**Plasma lipids in rats fed high-amylose resistant starch versus waxy starch, positive-ion LC-MS**

Rats were fed either a diet with high-amylose resistant starch or a control diet with waxy amylopectin starch. Resistant starch escapes small-intestinal digestion and is fermented by gut microbes in the colon, producing short-chain fatty acids including propionate. Plasma lipids were profiled by reversed-phase LC-MS in positive ion mode.

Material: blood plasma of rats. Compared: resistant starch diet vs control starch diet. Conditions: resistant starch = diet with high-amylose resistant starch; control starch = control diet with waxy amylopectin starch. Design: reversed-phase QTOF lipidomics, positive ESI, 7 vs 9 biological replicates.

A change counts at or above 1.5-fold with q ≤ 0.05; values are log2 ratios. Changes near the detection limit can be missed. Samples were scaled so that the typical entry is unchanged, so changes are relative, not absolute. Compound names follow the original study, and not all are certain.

Of 139 compounds tested, 9 were higher and 24 lower in “resistant starch” than in “control starch”.

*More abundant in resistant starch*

| name | log2 fold change | q |
| --- | --- | --- |
| CE 18:2 | +1.2 | 5e-06 |
| SM 41:1;O2 | +0.8 | 2e-07 |
| SM 39:1;O2 | +0.8 | 1e-06 |
| SM 41:2;O2 | +0.8 | 4e-07 |
| PC 31:0 | +0.8 | 4e-05 |
| PC 33:2 | +0.7 | 5e-06 |
| PC 35:2 | +0.7 | 3e-06 |
| CAR 18:2 | +0.7 | 2e-05 |
| LPC 15:0 | +0.6 | 0.0008 |

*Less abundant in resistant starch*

| compound | log2 fold change | q |
| --- | --- | --- |
| TG 50:2 | -1.3 | 6e-08 |
| TG 50:3 | -1.3 | 2e-07 |
| TG 48:3 | -1.2 | 4e-07 |
| TG 46:1 | -1.2 | 2e-07 |
| DG 36:3 | -1.1 | 0.0002 |
| TG 50:1 | -1.1 | 2e-07 |
| TG 52:2 | -1.0 | 4e-07 |
| TG 56:3 | -1.0 | 4e-05 |
| TG 50:4 | -1.0 | 2e-05 |
| TG 51:2 | -0.8 | 1e-05 |
| TG 52:6 | -0.8 | 3e-05 |
| TG 56:8 | -0.8 | 0.0002 |
| DG 38:5 | -0.8 | 3e-05 |
| TG 58:6 | -0.7 | 0.0006 |
| TG 54:4 | -0.7 | 2e-05 |
| TG 55:2 | -0.7 | 0.03 |
| TG 54:5 | -0.7 | 4e-05 |
| PC 32:1 | -0.7 | 4e-07 |
| TG 49:2 | -0.7 | 0.0007 |
| TG 52:5 | -0.7 | 0.001 |
| TG 56:6 | -0.7 | 0.0002 |
| TG 53:3 | -0.6 | 0.0002 |
| DG 38:6 | -0.6 | 6e-05 |
| PC 40:7 | -0.6 | 3e-05 |

Many triacylglycerols and several diacylglycerols are lower on resistant starch, which fits the known plasma triglyceride-lowering effect of fermentable fiber. Several of the lipids that are higher have an odd total carbon number, including PC 31:0, PC 33:2, PC 35:2, LPC 15:0 and SM 39:1, 41:1 and 41:2. Propionate from microbial fermentation is a plausible source of such odd-chain acyl groups. Feeding state at sampling is not stated.